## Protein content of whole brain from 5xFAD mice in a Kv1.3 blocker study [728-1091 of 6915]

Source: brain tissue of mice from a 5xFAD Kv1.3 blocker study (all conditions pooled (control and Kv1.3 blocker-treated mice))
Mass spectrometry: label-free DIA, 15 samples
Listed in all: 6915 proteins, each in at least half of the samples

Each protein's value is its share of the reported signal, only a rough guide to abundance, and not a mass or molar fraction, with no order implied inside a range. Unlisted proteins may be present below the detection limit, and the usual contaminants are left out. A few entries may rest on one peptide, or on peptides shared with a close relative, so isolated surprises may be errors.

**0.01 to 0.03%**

| gene name | accession | description |
| --- | --- | --- |
| Aak1 | Q3UHJ0 | AP2-associated protein kinase 1 |
| Acsl1 | P41216 | Long-chain-fatty-acid--CoA ligase 1 |
| Adam22 | Q9R1V6 | Disintegrin and metalloproteinase domain-containing protein 22 |
| Add3 | Q9QYB5 | Gamma-adducin |
| Adh5 | P28474 | Alcohol dehydrogenase class-3 |
| Adk | P55264 | Adenosine kinase |
| Ahcy | P50247 | Adenosylhomocysteinase |
| Alcam | Q61490 | CD166 antigen |
| Aldh1l1 | Q8R0Y6 | Cytosolic 10-formyltetrahydrofolate dehydrogenase |
| Aldh7a1 | Q9DBF1 | Alpha-aminoadipic semialdehyde dehydrogenase |
| Aldh9a1 | Q9JLJ2 | 4-trimethylaminobutyraldehyde dehydrogenase |
| Anks1b | Q8BIZ1 | Ankyrin repeat and sterile alpha motif domain-containing protein 1B |
| Anxa2 | P07356 | Annexin A2 |
| Ap1s1 | P61967 | AP-1 complex subunit sigma-1A |
| Apeh | Q8R146 | Acylamino-acid-releasing enzyme |
| Appl1 | Q8K3H0 | DCC-interacting protein 13-alpha |
| Arf1 | P84078 | ADP-ribosylation factor 1 |
| Arhgap21 | Q6DFV3 | Rho GTPase-activating protein 21 |
| Arl6ip5 | Q8R5J9 | PRA1 family protein 3 |
| Armcx3 | Q8BHS6 | Armadillo repeat-containing X-linked protein 3 |
| Arpc5 | Q9CPW4 | Actin-related protein 2/3 complex subunit 5 |
| Arpc5l | Q9D898 | Actin-related protein 2/3 complex subunit 5-like protein |
| Asah1 | Q9WV54 | Acid ceramidase |
| Atg7 | Q9D906 | Ubiquitin-like modifier-activating enzyme ATG7 |
| Atl1 | Q8BH66 | Atlastin-1 |
| Atp1b3 | P97370 | Sodium/potassium-transporting ATPase subunit beta-3 |
| Atp2b4 | Q6Q477 | Plasma membrane calcium-transporting ATPase 4 |
| Atp4a | Q64436 | Potassium-transporting ATPase alpha chain 1 |
| Atp8a1 | P70704 | Phospholipid-transporting ATPase IA |
| Atxn10 | P28658 | Ataxin-10 |
| Avl9 | Q80U56 | Late secretory pathway protein AVL9 homolog |
| Bcas1 | Q80YN3 | Breast carcinoma-amplified sequence 1 homolog |
| Bcas3 | Q8CCN5 | BCAS3 microtubule associated cell migration factor |
| Blvra | Q9CY64 | Biliverdin reductase A |
| Bsn | O88737 | Protein bassoon |
| C1qc | Q02105 | Complement C1q subcomponent subunit C |
| Cadm1 | Q8R5M8 | Cell adhesion molecule 1 |
| Caskin1 | Q6P9K8 | Caskin-1 |
| Cct6a | P80317 | T-complex protein 1 subunit zeta |
| Cct7 | P80313 | T-complex protein 1 subunit eta |
| Cd200 | O54901 | OX-2 membrane glycoprotein |
| Cdk5 | P49615 | Cyclin-dependent kinase 5 |
| Chchd3 | Q9CRB9 | MICOS complex subunit Mic19 |
| Chchd6 | Q91VN4 | MICOS complex subunit Mic25 |
| Clip1 | Q922J3 | CAP-Gly domain-containing linker protein 1 |
| Clip2 | Q9Z0H8 | CAP-Gly domain-containing linker protein 2 |
| Cmpk1 | Q9DBP5 | UMP-CMP kinase |
| Cnbp | P53996 | CCHC-type zinc finger nucleic acid binding protein |
| Cndp2 | Q9D1A2 | Cytosolic non-specific dipeptidase |
| Cnpy2 | Q9QXT0 | Protein canopy homolog 2 |
| Cntn4 | Q69Z26 | Contactin-4 |
| Coro1c | Q9WUM4 | Coronin-1C |
| Coro2b | Q8BH44 | Coronin-2B |
| Cpe | Q00493 | Carboxypeptidase E |
| Cpne5 | Q8JZW4 | Copine-5 |
| Csmd1 | Q923L3 | CUB and sushi domain-containing protein 1 |
| Csnk2a1 | Q60737 | Casein kinase II subunit alpha |
| Csnk2b | P67871 | Casein kinase II subunit beta |
| Cspg5 | Q71M36 | Chondroitin sulfate proteoglycan 5 |
| Ctnna1 | P26231 | Catenin alpha-1 |
| Cyb5r3 | Q9DCN2 | NADH-cytochrome b5 reductase 3 |
| Dclk1 | Q9JLM8 | Serine/threonine-protein kinase DCLK1 |
| Dctn1 | O08788 | Dynactin subunit 1 |
| Dctn4 | Q8CBY8 | Dynactin subunit 4 |
| Ddb1 | Q3U1J4 | DNA damage-binding protein 1 |
| Ddx39b | Q9Z1N5 | Spliceosome RNA helicase Ddx39b |
| Dgkq | Q6P5E8 | Diacylglycerol kinase theta |
| Dip2a | Q8BWT5 | Disco-interacting protein 2 homolog A |
| Dip2b | Q3UH60 | Disco-interacting protein 2 homolog B |
| Diras2 | Q5PR73 | GTP-binding protein Di-Ras2 |
| Dlg2 | Q91XM9 | Disks large homolog 2 |
| Dmtn | Q9WV69 | Dematin |
| Dnaja2 | Q9QYJ0 | DnaJ homolog subfamily A member 2 |
| Dnm3 | Q8BZ98 | Dynamin-3 |
| Dpp10 | Q6NXK7 | Inactive dipeptidyl peptidase 10 |
| Dpp6 | Q9Z218 | A-type potassium channel modulatory protein DPP6 |
| Dpysl3 | Q62188 | Dihydropyrimidinase-related protein 3 |
| Dpysl4 | O35098 | Dihydropyrimidinase-related protein 4 |
| Dst | Q91ZU6 | Dystonin |
| Dusp3 | Q9D7X3 | Dual specificity protein phosphatase 3 |
| Dynlrb1 | P62627 | Dynein light chain roadblock-type 1 |
| Dyrk1b | Q9Z188 | Dual specificity tyrosine-phosphorylation-regulated kinase 1B |
| Eef1e1 | Q9D1M4 | Eukaryotic translation elongation factor 1 epsilon-1 |
| Ehd3 | Q9QXY6 | EH domain-containing protein 3 |
| Ehd4 | Q9EQP2 | EH domain-containing protein 4 |
| Eif3b | Q8JZQ9 | Eukaryotic translation initiation factor 3 subunit B |
| Eif4a3 | Q91VC3 | Eukaryotic initiation factor 4A-III |
| Eif4g3 | Q80XI3 | Eukaryotic translation initiation factor 4 gamma 3 |
| Elob | P62869 | Elongin-B |
| Ensa | P60840 | Alpha-endosulfine |
| Entpd5 | Q9WUZ9 | Ectonucleoside triphosphate diphosphohydrolase 5 |
| Epdr1 | Q99M71 | Mammalian ependymin-related protein 1 |
| Epn1 | Q80VP1 | Epsin-1 |
| Eprs1 | Q8CGC7 | Bifunctional glutamate/proline--tRNA ligase |
| Erh | P84089 | Enhancer of rudimentary homolog |
| Esd | Q9R0P3 | S-formylglutathione hydrolase |
| Etfb | Q9DCW4 | Electron transfer flavoprotein subunit beta |
| Exoc4 | O35382 | Exocyst complex component 4 |
| Fads2 | Q9Z0R9 | Acyl-CoA 6-desaturase |
| Fam171a2 | A2A699 | Protein FAM171A2 |
| Fasn | P19096 | Fatty acid synthase |
| Fau | P62862 | Ubiquitin-like FUBI-ribosomal protein eS30 fusion protein |
| Fgf12 | P61329 | Fibroblast growth factor 12 |
| Fxyd6 | Q9D164 | FXYD domain-containing ion transport regulator 6 |
| Gabarapl2 | P60521 | Gamma-aminobutyric acid receptor-associated protein-like 2 |
| Gad2 | P48320 | Glutamate decarboxylase 2 |
| Gdap1l1 | Q8VE33 | Ganglioside-induced differentiation-associated protein 1-like 1 |
| Gdf10 | P97737 | Growth/differentiation factor 10 |
| Ggh | Q9Z0L8 | Gamma-glutamyl hydrolase |
| Git1 | Q68FF6 | ARF GTPase-activating protein GIT1 |
| Gja1 | P23242 | Gap junction alpha-1 protein |
| Glod4 | Q9CPV4 | Glyoxalase domain-containing protein 4 |
| Glrx | Q9QUH0 | Glutaredoxin-1 |
| Gnas | Gnas |  |
| Gnb5 | P62881 | Guanine nucleotide-binding protein subunit beta-5 |
| Gphn | Q8BUV3 | Gephyrin |
| Gpr37l1 | Q99JG2 | G-protein coupled receptor 37-like 1 |
| Gpx4 | O70325 | Phospholipid hydroperoxide glutathione peroxidase GPX4 |
| Grb2 | Q60631 | Growth factor receptor-bound protein 2 |
| Grsf1 | Q8C5Q4 | G-rich sequence factor 1 |
| Gsk3b | Q9WV60 | Glycogen synthase kinase-3 beta |
| Gspt1 | Q8R050 | Eukaryotic peptide chain release factor GTP-binding subunit ERF3A |
| Gsta4 | P24472 | Glutathione S-transferase A4 |
| H1-3 | P43277 | Histone H1.3 |
| H2az1/H2az2 | P0C0S6 | Histone H2A.Z |
| Hacd3 | Q8K2C9 | Very-long-chain (3R)-3-hydroxyacyl-CoA dehydratase 3 |
| Hapln4 | Q80WM4 | Hyaluronan and proteoglycan link protein 4 |
| Hdgfl3 | Q9JMG7 | Hepatoma-derived growth factor-related protein 3 |
| Hdhd2 | Q3UGR5 | Haloacid dehalogenase-like hydrolase domain-containing protein 2 |
| Hebp1 | Q9R257 | Heme-binding protein 1 |
| Hes1 | P35428 | Transcription factor HES-1 |
| Hnrnpa0 | Q9CX86 | Heterogeneous nuclear ribonucleoprotein A0 |
| Hnrnpab | Q99020 | Heterogeneous nuclear ribonucleoprotein A/B |
| Hnrnpc | Q9Z204 | Heterogeneous nuclear ribonucleoproteins C1/C2 |
| Hnrnpdl | Q9Z130 | Heterogeneous nuclear ribonucleoprotein D-like |
| Homer1 | Q9Z2Y3 | Homer protein homolog 1 |
| Hsd17b10 | O08756 | 3-hydroxyacyl-CoA dehydrogenase type-2 |
| Hspa1b | P17879 | Heat shock 70 kDa protein 1B |
| Hspa2 | P17156 | Heat shock-related 70 kDa protein 2 |
| Hspa4l | P48722 | Heat shock 70 kDa protein 4L |
| Htt | P42859 | Huntingtin |
| Icam5 | Q60625 | Intercellular adhesion molecule 5 |
| Inf2 | Q0GNC1 | Inverted formin-2 |
| Itga6 | Q61739 | Integrin alpha-6 |
| Jaml | Q80UL9 | Junctional adhesion molecule-like |
| Kiaa0513 | Q8R0A7 | Uncharacterized protein KIAA0513 |
| Kif1a | P33173 | Kinesin-like protein KIF1A |
| Kif2c | Q922S8 | Kinesin-like protein KIF2C |
| Lancl2 | Q9JJK2 | LanC-like protein 2 |
| Lap3 | Q9CPY7 | Cytosol aminopeptidase |
| Lcp1 | Q61233 | Plastin-2 |
| Lgalsl | Q8VED9 | Galectin-related protein |
| Lgi1 | Q9JIA1 | Leucine-rich glioma-inactivated protein 1 |
| Lmna | P48678 | Prelamin-A/C |
| Lmnb2 | P21619 | Lamin-B2 |
| Lnpep | Q8C129 | Leucyl-cystinyl aminopeptidase |
| Lrrc7 | Q80TE7 | Leucine-rich repeat-containing protein 7 |
| Lxn | P70202 | Latexin |
| M6pr | P24668 | Cation-dependent mannose-6-phosphate receptor |
| Macroh2a1 | Q9QZQ8 | Core histone macro-H2A.1 |
| Macroh2a2 | Q8CCK0 | Core histone macro-H2A.2 |
| Map4 | P27546 | Microtubule-associated protein 4 |
| Mapk3 | Q63844 | Mitogen-activated protein kinase 3 |
| Matr3 | Q8K310 | Matrin-3 |
| Mecp2 | Q9Z2D6 | Methyl-CpG-binding protein 2 |
| Mfn2 | Q80U63 | Mitofusin-2 |
| Mobp | Q9D2P8 | Myelin-associated oligodendrocyte basic protein |
| Mpc1 | P63030 | Mitochondrial pyruvate carrier 1 |
| Mpp2 | Q9WV34 | MAGUK p55 subfamily member 2 |
| Mpp3 | O88910 | MAGUK p55 subfamily member 3 |
| Mppe1 | Q80XL7 | Metallophosphoesterase 1 |
| Mrpl51 | Q9CPY1 | Large ribosomal subunit protein mL51 |
| mt-Co3 | P00416 | Cytochrome c oxidase subunit 3 |
| Mt-Cyb | P00158 | Cytochrome b |
| Mtco1 | P00397 | Cytochrome c oxidase subunit 1 |
| Mtnd1 | P03888 | NADH-ubiquinone oxidoreductase chain 1 |
| Myo5a | Q99104 | Unconventional myosin-Va |
| Nap1l1 | P28656 | Nucleosome assembly protein 1-like 1 |
| Naxe | Q8K4Z3 | NAD(P)H-hydrate epimerase |
| Ncs1 | Q8BNY6 | Neuronal calcium sensor 1 |
| Ndrg3 | Q9QYF9 | Protein NDRG3 |
| Ndrg4 | Q8BTG7 | Protein NDRG4 |
| Ndufa11 | Q9D8B4 | NADH dehydrogenase [ubiquinone] 1 alpha subcomplex subunit 11 |
| Ndufa2 | Q9CQ75 | NADH dehydrogenase [ubiquinone] 1 alpha subcomplex subunit 2 |
| Ndufa5 | Q9CPP6 | NADH dehydrogenase [ubiquinone] 1 alpha subcomplex subunit 5 |
| Ndufa7 | Q9Z1P6 | NADH dehydrogenase [ubiquinone] 1 alpha subcomplex subunit 7 |
| Ndufb1 | P0DN34 | NADH dehydrogenase [ubiquinone] 1 beta subcomplex subunit 1 |
| Ndufb4 | Q9CQC7 | NADH dehydrogenase [ubiquinone] 1 beta subcomplex subunit 4 |
| Ndufb7 | Q9CR61 | NADH dehydrogenase [ubiquinone] 1 beta subcomplex subunit 7 |
| Nedd8 | P29595 | Ubiquitin-like protein NEDD8 |
| Nherf1 | P70441 | Na(+)/H(+) exchange regulatory cofactor NHE-RF1 |
| Nmral1 | Q8K2T1 | NmrA-like family domain-containing protein 1 |
| Nptx1 | Q62443 | Neuronal pentraxin-1 |
| Nrcam | Q810U4 | Neuronal cell adhesion molecule |
| Nsfl1c | Q9CZ44 | NSFL1 cofactor p47 |
| Nudt3 | Q9JI46 | Diphosphoinositol polyphosphate phosphohydrolase 1 |
| Nup160 | Q9Z0W3 | Nuclear pore complex protein Nup160 |
| Nxf1 | Q99JX7 | Nuclear RNA export factor 1 |
| Olfm1 | O88998 | Noelin |
| Ostc | Q78XF5 | Oligosaccharyltransferase complex subunit OSTC |
| P4hb | P09103 | Protein disulfide-isomerase |
| Pabpc1 | P29341 | Polyadenylate-binding protein 1 |
| Pacs1 | Q8K212 | Phosphofurin acidic cluster sorting protein 1 |
| Pak3 | Q61036 | Serine/threonine-protein kinase PAK 3 |
| Palm3 | A2TJV2 | Paralemmin-3 |
| Pals2 | Q9JLB0 | Protein PALS2 |
| Pcbp2 | Q61990 | Poly(rC)-binding protein 2 |
| Pcbp3 | P57722 | Poly(rC)-binding protein 3 |
| Pdcd6 | P12815 | Programmed cell death protein 6 |
| Pdxp | P60487 | Chronophin |
| Pgm1 | Q9D0F9 | Phosphoglucomutase-1 |
| Pgrmc2 | Q80UU9 | Membrane-associated progesterone receptor component 2 |
| Phex | P70669 | Phosphate-regulating neutral endopeptidase PHEX |
| Phgdh | Q61753 | D-3-phosphoglycerate dehydrogenase |
| Pik3c3 | Q6PF93 | Phosphatidylinositol 3-kinase catalytic subunit type 3 |
| Pip4k2b | Q80XI4 | Phosphatidylinositol 5-phosphate 4-kinase type-2 beta |
| Pla2g4a | P47713 | Cytosolic phospholipase A2 |
| Pld3 | O35405 | 5'-3' exonuclease PLD3 |
| Plec | Q9QXS1 | Plectin |
| Pllp | Q9DCU2 | Plasmolipin |
| Plpp3 | Q99JY8 | Phospholipid phosphatase 3 |
| Pmfbp1 | Q9WVQ0 | Polyamine-modulated factor 1-binding protein 1 |
| Ppib | P24369 | Peptidyl-prolyl cis-trans isomerase B |
| Ppid | Q9CR16 | Peptidyl-prolyl cis-trans isomerase D |
| Ppme1 | Q8BVQ5 | Protein phosphatase methylesterase 1 |
| Ppp1ca | P62137 | Serine/threonine-protein phosphatase PP1-alpha catalytic subunit |
| Ppp1r15a | P17564 | Protein phosphatase 1 regulatory subunit 15A |
| Ppp1r7 | Q3UM45 | Protein phosphatase 1 regulatory subunit 7 |
| Ppp2r2a | Q6P1F6 | Serine/threonine-protein phosphatase 2A 55 kDa regulatory subunit B alpha isoform |
| Ppp3cb | P48453 | Serine/threonine-protein phosphatase 2B catalytic subunit beta isoform |
| Ppp4r3b | Q922R5 | Serine/threonine-protein phosphatase 4 regulatory subunit 3B |
| Prkacb | P68181 | cAMP-dependent protein kinase catalytic subunit beta |
| Prkar1a | Q9DBC7 | cAMP-dependent protein kinase type I-alpha regulatory subunit |
| Prkce | P16054 | Protein kinase C epsilon type |
| Prmt1 | Q9JIF0 | Protein arginine N-methyltransferase 1 |
| Prnp | P04925 | Major prion protein |
| Prps1 | Q9D7G0 | Ribose-phosphate pyrophosphokinase 1 |
| Prps2 | Q9CS42 | Ribose-phosphate pyrophosphokinase 2 |
| Prxl2a | Q9CYH2 | Peroxiredoxin-like 2A |
| Psap | Q61207 | Prosaposin |
| Psip1 | Q99JF8 | PC4 and SFRS1-interacting protein |
| Psma4 | Q9R1P0 | Proteasome subunit alpha type-4 |
| Psmb2 | Q9R1P3 | Proteasome subunit beta type-2 |
| Psmb6 | Q60692 | Proteasome subunit beta type-6 |
| Psmb7 | P70195 | Proteasome subunit beta type-7 |
| Psmc4 | P54775 | 26S proteasome regulatory subunit 6B |
| Psmd2 | Q8VDM4 | 26S proteasome non-ATPase regulatory subunit 2 |
| Pspc1 | Q8R326 | Paraspeckle component 1 |
| Ptma | P26350 | Prothymosin alpha |
| Ptpa | P58389 | Serine/threonine-protein phosphatase 2A activator |
| Ptprd | Q64487 | Receptor-type tyrosine-protein phosphatase delta |
| Purb | O35295 | Transcriptional regulator protein Pur-beta |
| Rab18 | P35293 | Ras-related protein Rab-18 |
| Rab3gap1 | Q80UJ7 | Rab3 GTPase-activating protein catalytic subunit |
| Rab5a | Q9CQD1 | Ras-related protein Rab-5A |
| Rab8b | P61028 | Ras-related protein Rab-8B |
| Rad23b | P54728 | UV excision repair protein RAD23 homolog B |
| Rap2b | P61226 | Ras-related protein Rap-2b |
| Rgs7 | O54829 | Regulator of G-protein signaling 7 |
| Rpl10a | P53026 | Large ribosomal subunit protein uL1 |
| Rpl13 | P47963 | Large ribosomal subunit protein eL13 |
| Rpl14 | Q9CR57 | Large ribosomal subunit protein eL14 |
| Rpl18 | P35980 | Large ribosomal subunit protein eL18 |
| Rpl18a | P62717 | Large ribosomal subunit protein eL20 |
| Rpl19 | P84099 | Large ribosomal subunit protein eL19 |
| Rpl21 | O09167 | Large ribosomal subunit protein eL21 |
| Rpl23 | P62830 | Large ribosomal subunit protein uL14 |
| Rpl26 | P61255 | Large ribosomal subunit protein uL24 |
| Rpl27 | P61358 | Large ribosomal subunit protein eL27 |
| Rpl27a | P14115 | Large ribosomal subunit protein uL15 |
| Rpl28 | P41105 | Large ribosomal subunit protein eL28 |
| Rpl29 | P47915 | Large ribosomal subunit protein eL29 |
| Rpl3 | P27659 | Large ribosomal subunit protein uL3 |
| Rpl31 | P62900 | Large ribosomal subunit protein eL31 |
| Rpl4 | Q9D8E6 | Large ribosomal subunit protein uL4 |
| Rpl5 | P47962 | Large ribosomal subunit protein uL18 |
| Rpl6 | P47911 | Large ribosomal subunit protein eL6 |
| Rpl8 | P62918 | Large ribosomal subunit protein uL2 |
| Rplp1 | P47955 | Large ribosomal subunit protein P1 |
| Rps10 | P63325 | Small ribosomal subunit protein eS10 |
| Rps12 | P63323 | Small ribosomal subunit protein eS12 |
| Rps15a | P62245 | Small ribosomal subunit protein uS8 |
| Rps18 | P62270 | Small ribosomal subunit protein uS13 |
| Rps2 | P25444 | Small ribosomal subunit protein uS5 |
| Rps27 | Q6ZWU9 | Small ribosomal subunit protein eS27 |
| Rps4x | P62702 | Small ribosomal subunit protein eS4 |
| Rps6 | P62754 | Small ribosomal subunit protein eS6 |
| Rps8 | P62242 | Small ribosomal subunit protein eS8 |
| Rps9 | Q6ZWN5 | Small ribosomal subunit protein uS4 |
| Rundc3a | O08576 | RUN domain-containing protein 3A |
| S100a1 | P56565 | Protein S100-A1 |
| Samm50 | Q8BGH2 | Sorting and assembly machinery component 50 homolog |
| Sar1a | P36536 | Small COPII coat GTPase SAR1A |
| Sar1b | Q9CQC9 | Small COPII coat GTPase SAR1B |
| Scamp1 | Q8K021 | Secretory carrier-associated membrane protein 1 |
| Scn2a | B1AWN6 | Sodium channel protein type 2 subunit alpha |
| Scn2b | Q56A07 | Sodium channel regulatory subunit beta-2 |
| Serpinb1a | Q9D154 | Leukocyte elastase inhibitor A |
| Set | Q9EQU5 | Protein SET |
| Sf3b3 | Q921M3 | Splicing factor 3B subunit 3 |
| Sfxn5 | Q925N0 | Sideroflexin-5 |
| Sgip1 | Q8VD37 | SH3-containing GRB2-like protein 3-interacting protein 1 |
| Shcbp1l | Q3TTP0 | Testicular spindle-associated protein SHCBP1L |
| Shfl | Q8CAK3 | Shiftless antiviral inhibitor of ribosomal frameshifting protein homolog |
| Sipa1l1 | Q8C0T5 | Signal-induced proliferation-associated 1-like protein 1 |
| Slc1a4 | O35874 | Neutral amino acid transporter A |
| Slc24a2 | Q8BUN9 | Sodium/potassium/calcium exchanger 2 |
| Slc32a1 | O35633 | Vesicular inhibitory amino acid transporter |
| Slc4a10 | Q5DTL9 | Sodium-driven chloride bicarbonate exchanger |
| Slc4a4 | O88343 | Electrogenic sodium bicarbonate cotransporter 1 |
| Slc6a17 | Q8BJI1 | Sodium-dependent neutral amino acid transporter SLC6A17 |
| Smap1 | Q91VZ6 | Stromal membrane-associated protein 1 |
| Snph | Q80U23 | Syntaphilin |
| Sntn | Q8C9X1 | Sentan |
| Snx12 | O70493 | Sorting nexin-12 |
| Socs6 | Q9JLY0 | Suppressor of cytokine signaling 6 |
| Sorbs2 | Q3UTJ2 | Sorbin and SH3 domain-containing protein 2 |
| Srcin1 | Q9QWI6 | SRC kinase signaling inhibitor 1 |
| Srfbp1 | Q9CZ91 | Serum response factor-binding protein 1 |
| Srgn | P13609 | Serglycin |
| Srp54 | P14576 | Signal recognition particle subunit SRP54 |
| Srsf2 | Q62093 | Serine/arginine-rich splicing factor 2 |
| Srsf3 | P84104 | Serine/arginine-rich splicing factor 3 |
| Strn3 | Q9ERG2 | Striatin-3 |
| Stum | Q0VBF8 | Protein stum homolog |
| Synpr | Q8BGN8 | Synaptoporin |
| Tab2 | Q99K90 | TGF-beta-activated kinase 1 and MAP3K7-binding protein 2 |
| Tceal3 | Q8R0A5 | Transcription elongation factor A protein-like 3 |
| Tceal5 | Q8CCT4 | Transcription elongation factor A protein-like 5 |
| Tcp1 | P11983 | T-complex protein 1 subunit alpha |
| Tcta | Q8VEA7 | T-cell leukemia translocation-altered gene protein homolog |
| Tenm4 | Q3UHK6 | Teneurin-4 |
| Tf | Q921I1 | Serotransferrin |
| Tmed10 | Q9D1D4 | Transmembrane emp24 domain-containing protein 10 |
| Tmem132d | Q76HP3 | Transmembrane protein 132D |
| Tmem65 | Q4VAE3 | Transmembrane protein 65 |
| Tmod2 | Q9JKK7 | Tropomodulin-2 |
| Tollip | Q9QZ06 | Toll-interacting protein |
| Tom1l2 | Q5SRX1 | TOM1-like protein 2 |
| Tomm20 | Q9DCC8 | Mitochondrial import receptor subunit TOM20 homolog |
| Tpm4 | Q6IRU2 | Tropomyosin alpha-4 chain |
| Tppp3 | Q9CRB6 | Tubulin polymerization-promoting protein family member 3 |
| Trappc13 | Q3TIR1 | Trafficking protein particle complex subunit 13 |
| Trappc9 | Q3U0M1 | Trafficking protein particle complex subunit 9 |
| Trim2 | Q9ESN6 | Tripartite motif-containing protein 2 |
| Tsga8 | Q9JJL0 | Testis-specific gene A8 protein |
| Tspan2 | Q922J6 | Tetraspanin-2 |
| Tst | P52196 | Thiosulfate sulfurtransferase |
| Ttyh1 | Q9D3A9 | Protein tweety homolog 1 |
| Twf2 | Q9Z0P5 | Twinfilin-2 |
| Uba6 | Q8C7R4 | Ubiquitin-like modifier-activating enzyme 6 |
| Ube2d3 | P61079 | Ubiquitin-conjugating enzyme E2 D3 |
| Ube2l3 | P68037 | Ubiquitin-conjugating enzyme E2 L3 |
| Unc13a | Q4KUS2 | Protein unc-13 homolog A |
| Usp32 | F8VPZ3 | Ubiquitin carboxyl-terminal hydrolase 32 |
| Usp8 | Q80U87 | Ubiquitin carboxyl-terminal hydrolase 8 |
| Vcan | Q62059 | Versican core protein |
| Vps26b | Q8C0E2 | Vacuolar protein sorting-associated protein 26B |
| Vps29 | Q9QZ88 | Vacuolar protein sorting-associated protein 29 |
| Wdr7 | Q920I9 | WD repeat-containing protein 7 |
| Xbp1 | O35426 | X-box-binding protein 1 |
| Xk | Q9QXY7 | Endoplasmic reticulum membrane adapter protein XK |
| Zcchc4 | Q8BKW4 | rRNA N(6)-adenosine-methyltransferase ZCCHC4 |
| Zmynd19 | Q9CQG3 | Zinc finger MYND domain-containing protein 19 |